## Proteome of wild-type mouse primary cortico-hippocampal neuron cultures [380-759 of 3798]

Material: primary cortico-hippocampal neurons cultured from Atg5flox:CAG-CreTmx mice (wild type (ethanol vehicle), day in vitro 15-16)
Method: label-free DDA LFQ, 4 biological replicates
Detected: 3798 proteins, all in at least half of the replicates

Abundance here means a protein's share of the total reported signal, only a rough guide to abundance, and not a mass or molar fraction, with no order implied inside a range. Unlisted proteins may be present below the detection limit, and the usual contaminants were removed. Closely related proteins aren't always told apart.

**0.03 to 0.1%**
Gene,Protein id,Name
Acadl,P51174,"Long-chain specific acyl-CoA dehydrogenase, mitochondrial"
Acat2,Q8CAY6,"Acetyl-CoA acetyltransferase, cytosolic"
Acot1,O55137,Acyl-coenzyme A thioesterase 1
Acsl6,Q91WC3,Long-chain-fatty-acid--CoA ligase 6
Actr1a,P61164,Alpha-centractin
Add2,Q9QYB8,Beta-adducin
Adh5,P28474,Alcohol dehydrogenase class-3
Ahcyl1,Q80SW1,S-adenosylhomocysteine hydrolase-like protein 1
Akr1a1,Q9JII6,Aldo-keto reductase family 1 member A1
Aldh2,P47738,"Aldehyde dehydrogenase, mitochondrial"
Amph,Q7TQF7,Amphiphysin
Arl8a,Q8VEH3,ADP-ribosylation factor-like protein 8A
Arpc3,Q9JM76,Actin-related protein 2/3 complex subunit 3
Arpc4,P59999,Actin-related protein 2/3 complex subunit 4
Asrgl1,Q8C0M9,Isoaspartyl peptidase/L-asparaginase
Atox1,O08997,Copper transport protein ATOX1
Atp1b2,P14231,Sodium/potassium-transporting ATPase subunit beta-2
Atp2b2,Q9R0K7,Plasma membrane calcium-transporting ATPase 2
Atp5pf,P97450,"ATP synthase peripheral stalk subunit F6, mitochondrial"
Atp6v0a1,Q9Z1G4,V-type proton ATPase 116 kDa subunit a 1
Atp6v0d1,P51863,V-type proton ATPase subunit d 1
Atp6v1c1,Q9Z1G3,V-type proton ATPase subunit C 1
Atp6v1h,Q8BVE3,V-type proton ATPase subunit H
Atxn10,P28658,Ataxin-10
Bdh1,Q80XN0,"D-beta-hydroxybutyrate dehydrogenase, mitochondrial"
Bin1,O08539,Myc box-dependent-interacting protein 1
Bpnt1,Q9Z0S1,"3'(2'),5'-bisphosphate nucleotidase 1"
Calb2,Q08331,Calretinin
Camk2d,Q6PHZ2,Calcium/calmodulin-dependent protein kinase type II subunit delta
Camkv,Q3UHL1,CaM kinase-like vesicle-associated protein
Cbr1,P48758,Carbonyl reductase [NADPH] 1
Cd200,O54901,OX-2 membrane glycoprotein
Cd81,P35762,CD81 antigen
Cdc42,P60766,Cell division control protein 42 homolog
Ckap4,Q8BMK4,Cytoskeleton-associated protein 4
Cmpk1,Q9DBP5,UMP-CMP kinase
Cntn1,P12960,Contactin-1
Copb1,Q9JIF7,Coatomer subunit beta
Copb2,O55029,Coatomer subunit beta'
Coro1c,Q9WUM4,Coronin-1C
Cox6b1,P56391,Cytochrome c oxidase subunit 6B1
Cox6c,Q9CPQ1,Cytochrome c oxidase subunit 6C
Cpe,Q00493,Carboxypeptidase E
Csnk2a1,Q60737,Casein kinase II subunit alpha
Ctnna2,Q61301,Catenin alpha-2
Ddb1,Q3U1J4,DNA damage-binding protein 1
Ddx1,Q91VR5,ATP-dependent RNA helicase DDX1
Ddx39b,Q9Z1N5,Spliceosome RNA helicase Ddx39b
Ddx5,Q61656,Probable ATP-dependent RNA helicase DDX5
Dlst,Q9D2G2,"Dihydrolipoyllysine-residue succinyltransferase component of 2-oxoglutarate dehydrogenase complex, mitochondrial"
Dnpep,Q9Z2W0,Aspartyl aminopeptidase
Dpp6,Q9Z218,A-type potassium channel modulatory protein DPP6
Dync1li1,Q8R1Q8,Cytoplasmic dynein 1 light intermediate chain 1
Eef1b,O70251,Elongation factor 1-beta
Eef1d,P57776,Elongation factor 1-delta
Ehd1,Q9WVK4,EH domain-containing protein 1
Eif4a1,P60843,Eukaryotic initiation factor 4A-I
Eif4g1,Q6NZJ6,Eukaryotic translation initiation factor 4 gamma 1
Epb41l3,Q9WV92,Band 4.1-like protein 3
Erlin2,Q8BFZ9,Erlin-2
Etfa,Q99LC5,"Electron transfer flavoprotein subunit alpha, mitochondrial"
Fkbp1a,P26883,Peptidyl-prolyl cis-trans isomerase FKBP1A
Fn1,P11276,Fibronectin
G6pdx,Q00612,Glucose-6-phosphate 1-dehydrogenase X
Gars1,Q9CZD3,Glycine--tRNA ligase
Gatd3,Q9D172,"Glutamine amidotransferase-like class 1 domain-containing protein 3, mitochondrial"
Glg1,Q61543,Golgi apparatus protein 1
Gls,D3Z7P3,"Glutaminase kidney isoform, mitochondrial"
Gnai2,P08752,Guanine nucleotide-binding protein G(i) subunit alpha-2
Gng2,P63213,Guanine nucleotide-binding protein G(I)/G(S)/G(O) subunit gamma-2
Gprin1,Q3UNH4,G protein-regulated inducer of neurite outgrowth 1
Gsk3b,Q9WV60,Glycogen synthase kinase-3 beta
Gstm5,P48774,Glutathione S-transferase Mu 5
Hadh,Q61425,"Hydroxyacyl-coenzyme A dehydrogenase, mitochondrial"
Hadhb,Q99JY0,"Trifunctional enzyme subunit beta, mitochondrial"
Hmgb1,P63158,High mobility group protein B1
Hnrnpd,Q60668,Heterogeneous nuclear ribonucleoprotein D0
Hnrnpl,Q8R081,Heterogeneous nuclear ribonucleoprotein L
Hnrnpu,Q8VEK3,Heterogeneous nuclear ribonucleoprotein U
Hsd17b4,P51660,Peroxisomal multifunctional enzyme type 2
Hspa4l,P48722,Heat shock 70 kDa protein 4L
Idh2,P54071,"Isocitrate dehydrogenase [NADP], mitochondrial"
Idh3g,P70404,"Isocitrate dehydrogenase [NAD] subunit gamma 1, mitochondrial"
Ipo5,Q8BKC5,Importin-5
Iqcb1,Q8BP00,IQ calmodulin-binding motif-containing protein 1
Itgb1,P09055,Integrin beta-1
Lamp1,P11438,Lysosome-associated membrane glycoprotein 1
Lin7c,O88952,Protein lin-7 homolog C
Lrpprc,Q6PB66,"Leucine-rich PPR motif-containing protein, mitochondrial"
Lta4h,P24527,Leukotriene A-4 hydrolase
Map6,Q7TSJ2,Microtubule-associated protein 6
Matr3,Q8K310,Matrin-3
Mrpl39,Q9JKF7,Large ribosomal subunit protein mL39
Mthfd1,Q922D8,"C-1-tetrahydrofolate synthase, cytoplasmic"
Myl12b,Q3THE2,Myosin regulatory light chain 12B
Myo15a,Q9QZZ4,Unconventional myosin-XV
Myo5a,Q99104,Unconventional myosin-Va
Ncald,Q91X97,Neurocalcin-delta
Ncl,P09405,Nucleolin
Ndufa10,Q99LC3,"NADH dehydrogenase [ubiquinone] 1 alpha subcomplex subunit 10, mitochondrial"
Ndufa8,Q9DCJ5,NADH dehydrogenase [ubiquinone] 1 alpha subcomplex subunit 8
Ndufa9,Q9DC69,"NADH dehydrogenase [ubiquinone] 1 alpha subcomplex subunit 9, mitochondrial"
Ndufs2,Q91WD5,"NADH dehydrogenase [ubiquinone] iron-sulfur protein 2, mitochondrial"
Ndufv1,Q91YT0,"NADH dehydrogenase [ubiquinone] flavoprotein 1, mitochondrial"
Ndufv2,Q9D6J6,"NADH dehydrogenase [ubiquinone] flavoprotein 2, mitochondrial"
Nes,Q6P5H2,Nestin
Nono,Q99K48,Non-POU domain-containing octamer-binding protein
Npm1,Q61937,Nucleophosmin
Nsfl1c,Q9CZ44,NSFL1 cofactor p47
Nucb1,Q02819,Nucleobindin-1
Nudc,O35685,Nuclear migration protein nudC
Ola1,Q9CZ30,Obg-like ATPase 1
Otub1,Q7TQI3,Ubiquitin thioesterase OTUB1
Pcbp1,P60335,Poly(rC)-binding protein 1
Pdia6,Q922R8,Protein disulfide-isomerase A6
Pdlim5,Q8CI51,PDZ and LIM domain protein 5
Pfkl,P12382,"ATP-dependent 6-phosphofructokinase, liver type"
Pgm1,Q9D0F9,Phosphoglucomutase-1
Pgrmc1,O55022,Membrane-associated progesterone receptor component 1
Phb1,P67778,Prohibitin 1
Phb2,O35129,Prohibitin-2
Pitpna,P53810,Phosphatidylinositol transfer protein alpha isoform
Plcb1,Q9Z1B3,"1-phosphatidylinositol 4,5-bisphosphate phosphodiesterase beta-1"
Plxna4,Q80UG2,Plexin-A4
Ppa1,Q9D819,Inorganic pyrophosphatase
Ppib,P24369,Peptidyl-prolyl cis-trans isomerase B
Ppp2r2a,Q6P1F6,Serine/threonine-protein phosphatase 2A 55 kDa regulatory subunit B alpha isoform
Ppp3r1,Q63810,Calcineurin subunit B type 1
Prdx3,P20108,"Thioredoxin-dependent peroxide reductase, mitochondrial"
Prkacb,P68181,cAMP-dependent protein kinase catalytic subunit beta
Prkar2b,P31324,cAMP-dependent protein kinase type II-beta regulatory subunit
Prmt1,Q9JIF0,Protein arginine N-methyltransferase 1
Psma2,P49722,Proteasome subunit alpha type-2
Psma4,Q9R1P0,Proteasome subunit alpha type-4
Psma6,Q9QUM9,Proteasome subunit alpha type-6
Psmb2,Q9R1P3,Proteasome subunit beta type-2
Psmb3,Q9R1P1,Proteasome subunit beta type-3
Psmb5,O55234,Proteasome subunit beta type-5
Psmb6,Q60692,Proteasome subunit beta type-6
Psmc4,P54775,26S proteasome regulatory subunit 6B
Psmc5,P62196,26S proteasome regulatory subunit 8
Psmc6,P62334,26S proteasome regulatory subunit 10B
Psmd1,Q3TXS7,26S proteasome non-ATPase regulatory subunit 1
Psmd11,Q8BG32,26S proteasome non-ATPase regulatory subunit 11
Psmd3,P14685,26S proteasome non-ATPase regulatory subunit 3
Psmd6,Q99JI4,26S proteasome non-ATPase regulatory subunit 6
Ptges3,Q9R0Q7,Prostaglandin E synthase 3
Ptma,P26350,Prothymosin alpha
Pura,P42669,Transcriptional activator protein Pur-alpha
Rab10,P61027,Ras-related protein Rab-10
Rab14,Q91V41,Ras-related protein Rab-14
Rab2a,P53994,Ras-related protein Rab-2A
Rab7a,P51150,Ras-related protein Rab-7a
Rcn2,Q8BP92,Reticulocalbin-2
Reep5,Q60870,Receptor expression-enhancing protein 5
Rpl10/Rpl10l,Q6ZWV3,Large ribosomal subunit protein uL16
Rpl5,P47962,Large ribosomal subunit protein uL18
Rpl6,P47911,Large ribosomal subunit protein eL6
Rpl7a,P12970,Large ribosomal subunit protein eL8
Rplp0,P14869,Large ribosomal subunit protein uL10
Rplp2,P99027,Large ribosomal subunit protein P2
Rpn2,Q9DBG6,Dolichyl-diphosphooligosaccharide--protein glycosyltransferase subunit 2
Rps10,P63325,Small ribosomal subunit protein eS10
Rps3,P62908,Small ribosomal subunit protein uS3
Rps3a,P97351,Small ribosomal subunit protein eS1
Rps4x,P62702,Small ribosomal subunit protein eS4
Rpsa,P14206,Small ribosomal subunit protein uS2
Sars1,P26638,"Serine--tRNA ligase, cytoplasmic"
Scarb2,O35114,Lysosome membrane protein 2
Sdhb,Q9CQA3,"Succinate dehydrogenase [ubiquinone] iron-sulfur subunit, mitochondrial"
Septin3,Q9Z1S5,Neuronal-specific septin-3
Serpinh1,P19324,Serpin H1
Set,Q9EQU5,Protein SET
Sh3gl1,Q62419,Endophilin-A2
Slc1a2,P43006,Excitatory amino acid transporter 2
Slc25a11,Q9CR62,Mitochondrial 2-oxoglutarate/malate carrier protein
St13,Q99L47,Hsc70-interacting protein
Stx1a,O35526,Syntaxin-1A
Stx1b,P61264,Syntaxin-1B
Sucla2,Q9Z2I9,"Succinate--CoA ligase [ADP-forming] subunit beta, mitochondrial"
Suclg1,Q9WUM5,"Succinate--CoA ligase [ADP/GDP-forming] subunit alpha, mitochondrial"
Sv2a,Q9JIS5,Synaptic vesicle glycoprotein 2A
Syp,Q62277,Synaptophysin
Tagln,P37804,Transgelin
Tfrc,Q62351,Transferrin receptor protein 1
Thy1,P01831,Thy-1 membrane glycoprotein
Tpp2,Q64514,Tripeptidyl-peptidase 2
Tuba4a,P68368,Tubulin alpha-4A chain
Ube2l3,P68037,Ubiquitin-conjugating enzyme E2 L3
Uqcrfs1,Q9CR68,"Cytochrome b-c1 complex subunit Rieske, mitochondrial"
Uqcrh,P99028,"Cytochrome b-c1 complex subunit 6, mitochondrial"
Usp9x,P70398,Ubiquitin carboxyl-terminal hydrolase 9X
Vps26b,Q8C0E2,Vacuolar protein sorting-associated protein 26B
Vps29,Q9QZ88,Vacuolar protein sorting-associated protein 29
Wasf1,Q8R5H6,Actin-binding protein WASF1
Yars1,Q91WQ3,"Tyrosine--tRNA ligase, cytoplasmic"

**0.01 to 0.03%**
Symbol,Protein id,Protein
Add3,Q9QYB5,Gamma-adducin
Adk,P55264,Adenosine kinase
Ahsa1,Q8BK64,Activator of 90 kDa heat shock protein ATPase homolog 1
Aimp1,P31230,Aminoacyl tRNA synthase complex-interacting multifunctional protein 1
Aldh1a1,P24549,Aldehyde dehydrogenase 1A1
Aldh5a1,Q8BWF0,"Succinate-semialdehyde dehydrogenase, mitochondrial"
Aldh7a1,Q9DBF1,Alpha-aminoadipic semialdehyde dehydrogenase
Anxa1,P10107,Annexin A1
Anxa6,P14824,Annexin A6
Ap1b1,O35643,AP-1 complex subunit beta-1
Ap3d1,O54774,AP-3 complex subunit delta-1
App,P12023,Amyloid-beta precursor protein
Aqp4,P55088,Aquaporin-4
Asah1,Q9WV54,Acid ceramidase
Atl1,Q8BH66,Atlastin-1
Atp2b4,Q6Q477,Plasma membrane calcium-transporting ATPase 4
Atp6v1g1,Q9CR51,V-type proton ATPase subunit G 1
Btf3l4,Q9CQH7,Transcription factor BTF3 homolog 4
Ca2,P00920,Carbonic anhydrase 2
Cab39,Q06138,Calcium-binding protein 39
Cadm2,Q8BLQ9,Cell adhesion molecule 2
Capn2,O08529,Calpain-2 catalytic subunit
Cask,O70589,Peripheral plasma membrane protein CASK
Celf2,Q9Z0H4,CUGBP Elav-like family member 2
Chl1,P70232,Neural cell adhesion molecule L1-like protein
Ckap5,A2AGT5,Cytoskeleton-associated protein 5
Clasp2,Q8BRT1,CLIP-associating protein 2
Clic1,Q9Z1Q5,Chloride intracellular channel protein 1
Clip2,Q9Z0H8,CAP-Gly domain-containing linker protein 2
Clta,O08585,Clathrin light chain A
Cltb,Q6IRU5,Clathrin light chain B
Cndp2,Q9D1A2,Cytosolic non-specific dipeptidase
Copa,Q8CIE6,Coatomer subunit alpha
Copg1,Q9QZE5,Coatomer subunit gamma-1
Cops4,O88544,COP9 signalosome complex subunit 4
Cplx1,P63040,Complexin-1
Cplx2,P84086,Complexin-2
Csde1,Q91W50,Cold shock domain-containing protein E1
Cstb,Q62426,Cystatin-B
Ctnna1,P26231,Catenin alpha-1
Ctps1,P70698,CTP synthase 1
Ctsa,P16675,Lysosomal protective protein
Cyb5a,P56395,Cytochrome b5
Cyrib,Q921M7,CYFIP-related Rac1 interactor B
Dbnl,Q62418,Drebrin-like protein
Ddah2,Q99LD8,Putative hydrolase DDAH2
Ddost,O54734,Dolichyl-diphosphooligosaccharide--protein glycosyltransferase 48 kDa subunit
Ddx3x/D1Pas1,Q62167,ATP-dependent RNA helicase DDX3X
Dlat,Q8BMF4,"Dihydrolipoyllysine-residue acetyltransferase component of pyruvate dehydrogenase complex, mitochondrial"
Dlg2,Q91XM9,Disks large homolog 2
Dmxl2,Q8BPN8,DmX-like protein 2
Dnaja2,Q9QYJ0,DnaJ homolog subfamily A member 2
Dock7,Q8R1A4,Dedicator of cytokinesis protein 7
Dync1i2,O88487,Cytoplasmic dynein 1 intermediate chain 2
Eif2s1,Q6ZWX6,Eukaryotic translation initiation factor 2 subunit 1
Eif2s3x,Q9Z0N1,"Eukaryotic translation initiation factor 2 subunit 3, X-linked"
Eif3b,Q8JZQ9,Eukaryotic translation initiation factor 3 subunit B
Eif4b,Q8BGD9,Eukaryotic translation initiation factor 4B
Eif4h,Q9WUK2,Eukaryotic translation initiation factor 4H
Eloc,P83940,Elongin-C
Epb41l2,O70318,Band 4.1-like protein 2
Etfb,Q9DCW4,Electron transfer flavoprotein subunit beta
Fam162a,Q9D6U8,Protein FAM162A
Farp1,F8VPU2,"FERM, ARHGEF and pleckstrin domain-containing protein 1"
Fbxo2,Q80UW2,F-box only protein 2
Fdps,Q920E5,Farnesyl pyrophosphate synthase
Fkbp3,Q62446,Peptidyl-prolyl cis-trans isomerase FKBP3
Gclc,P97494,Glutamate--cysteine ligase catalytic subunit
Glod4,Q9CPV4,Glyoxalase domain-containing protein 4
Gmfb,Q9CQI3,Glia maturation factor beta
Gpd1l,Q3ULJ0,Glycerol-3-phosphate dehydrogenase 1-like protein
Gphn,Q8BUV3,Gephyrin
Gpx1,P11352,Glutathione peroxidase 1
Grb2,Q60631,Growth factor receptor-bound protein 2
Gria2,P23819,Glutamate receptor 2
Gspt1,Q8R050,Eukaryotic peptide chain release factor GTP-binding subunit ERF3A
Gsta4,P24472,Glutathione S-transferase A4
Hacd3,Q8K2C9,Very-long-chain (3R)-3-hydroxyacyl-CoA dehydratase 3
Hexb,P20060,Beta-hexosaminidase subunit beta
Hnrnpm,Q9D0E1,Heterogeneous nuclear ribonucleoprotein M
Hspa12a,Q8K0U4,Heat shock 70 kDa protein 12A
Hyou1,Q9JKR6,Hypoxia up-regulated protein 1
Ipo7,Q9EPL8,Importin-7
Kcnj10,Q9JM63,ATP-sensitive inward rectifier potassium channel 10
Khsrp,Q3U0V1,Far upstream element-binding protein 2
Kif5b,Q61768,Kinesin-1 heavy chain
Letm1,Q9Z2I0,Mitochondrial proton/calcium exchanger protein
Lmnb1,P14733,Lamin-B1
Lrpap1,P55302,Alpha-2-macroglobulin receptor-associated protein
Lxn,P70202,Latexin
Mt2,P02798,Metallothionein-2
Myh14,Q6URW6,Myosin-14
Myo18a,Q9JMH9,Unconventional myosin-XVIIIa
Myo6,Q64331,Unconventional myosin-VI
Nars1,Q8BP47,"Asparagine--tRNA ligase, cytoplasmic"
Ndrg2,Q9QYG0,Protein NDRG2
Ndrg3,Q9QYF9,Protein NDRG3
Ndufa4,Q62425,Cytochrome c oxidase subunit NDUFA4
Ndufab1,Q9CR21,"Acyl carrier protein, mitochondrial"
Ndufs3,Q9DCT2,"NADH dehydrogenase [ubiquinone] iron-sulfur protein 3, mitochondrial"
Nipsnap1,O55125,Protein NipSnap homolog 1
Nrcam,Q810U4,Neuronal cell adhesion molecule
Opa1,P58281,"Dynamin-like GTPase OPA1, mitochondrial"
Pa2g4,P50580,Proliferation-associated protein 2G4
Pacsin1,Q61644,Protein kinase C and casein kinase substrate in neurons protein 1
Pafah1b2,Q61206,Platelet-activating factor acetylhydrolase IB subunit alpha2
Pafah1b3,Q61205,Platelet-activating factor acetylhydrolase IB subunit alpha1
Palm,Q9Z0P4,Paralemmin-1
Pcbp2,Q61990,Poly(rC)-binding protein 2
Pcyox1,Q9CQF9,Prenylcysteine oxidase 1
Phpt1,Q9DAK9,14 kDa phosphohistidine phosphatase
Pls3,Q99K51,Plastin-3
Por,P37040,NADPH--cytochrome P450 reductase
Ppid,Q9CR16,Peptidyl-prolyl cis-trans isomerase D
Ppp1r9b,Q6R891,Neurabin-2
Ppp3cb,P48453,Serine/threonine-protein phosphatase 2B catalytic subunit beta isoform
Prdx4,O08807,Peroxiredoxin-4
Prkcb,P68404,Protein kinase C beta type
Prkcsh,O08795,Glucosidase 2 subunit beta
Prps1,Q9D7G0,Ribose-phosphate pyrophosphokinase 1
Psmb7,P70195,Proteasome subunit beta type-7
Psmc1,P62192,26S proteasome regulatory subunit 4
Psmc2,P46471,26S proteasome regulatory subunit 7
Psmd13,Q9WVJ2,26S proteasome non-ATPase regulatory subunit 13
Psmd7,P26516,26S proteasome non-ATPase regulatory subunit 7
Qdpr,Q8BVI4,Dihydropteridine reductase
Rad23b,P54728,UV excision repair protein RAD23 homolog B
Rap1a,P62835,Ras-related protein Rap-1A
Rars1,Q9D0I9,"Arginine--tRNA ligase, cytoplasmic"
Rbbp7,Q60973,Histone-binding protein RBBP7
Rcn1,Q05186,Reticulocalbin-1
Rnh1,Q91VI7,Ribonuclease inhibitor
Rpl18a,P62717,Large ribosomal subunit protein eL20
Rps12,P63323,Small ribosomal subunit protein eS12
Rps14,P62264,Small ribosomal subunit protein uS11
Rps18,P62270,Small ribosomal subunit protein uS13
Rps2,P25444,Small ribosomal subunit protein uS5
Rps7,P62082,Small ribosomal subunit protein eS7
Rps8,P62242,Small ribosomal subunit protein eS8
Rps9,Q6ZWN5,Small ribosomal subunit protein uS4
Rtcb,Q99LF4,RNA-splicing ligase RtcB homolog
Rufy3,Q9D394,Protein RUFY3
Sar1b,Q9CQC9,Small COPII coat GTPase SAR1B
Scp2,P32020,Sterol carrier protein 2
Sec22b,O08547,Vesicle-trafficking protein SEC22b
Sec31a,Q3UPL0,Protein transport protein Sec31A
Septin8,Q8CHH9,Septin-8
Serpinc1,P32261,Antithrombin-III
Serpinf1,P97298,Pigment epithelium-derived factor
Sfxn5,Q925N0,Sideroflexin-5
Sirpa,P97797,Tyrosine-protein phosphatase non-receptor type substrate 1
Slc12a5,Q91V14,Solute carrier family 12 member 5
Slc25a22,Q9D6M3,Mitochondrial glutamate carrier 1
Slc4a4,O88343,Electrogenic sodium bicarbonate cotransporter 1
Snd1,Q78PY7,Staphylococcal nuclease domain-containing protein 1
Snx3,O70492,Sorting nexin-3
Sparc,P07214,SPARC
Srm,Q64674,Spermidine synthase
Strap,Q9Z1Z2,Serine-threonine kinase receptor-associated protein
Sumo2,P61957,Small ubiquitin-related modifier 2
Syncrip,Q7TMK9,Heterogeneous nuclear ribonucleoprotein Q
Synj1,Q8CHC4,Synaptojanin-1
Tagln2,Q9WVA4,Transgelin-2
Tceal5,Q8CCT4,Transcription elongation factor A protein-like 5
Thop1,Q8C1A5,Thimet oligopeptidase
Tmed10,Q9D1D4,Transmembrane emp24 domain-containing protein 10
Tmod2,Q9JKK7,Tropomodulin-2
Tmsb4x,P20065,Thymosin beta-4
Tpp1,O89023,Tripeptidyl-peptidase 1
Tppp3,Q9CRB6,Tubulin polymerization-promoting protein family member 3
Trim2,Q9ESN6,Tripartite motif-containing protein 2
Trim28,Q62318,Transcription intermediary factor 1-beta
Twf1,Q91YR1,Twinfilin-1
Txnl1,Q8CDN6,Thioredoxin-like protein 1
Ube2o,Q6ZPJ3,(E3-independent) E2 ubiquitin-conjugating enzyme UBE2O
Ube2v1,Q9CZY3,Ubiquitin-conjugating enzyme E2 variant 1
Uchl3/Uchl4,Q9JKB1,Ubiquitin carboxyl-terminal hydrolase isozyme L3
Uggt1,Q6P5E4,UDP-glucose:glycoprotein glucosyltransferase 1
Uso1,Q9Z1Z0,General vesicular transport factor p115
Vamp2,P63044,Vesicle-associated membrane protein 2
Vars1,Q9Z1Q9,Valine--tRNA ligase
Wdr47,Q8CGF6,WD repeat-containing protein 47
Xpnpep1,Q6P1B1,Xaa-Pro aminopeptidase 1
Xpo1,Q6P5F9,Exportin-1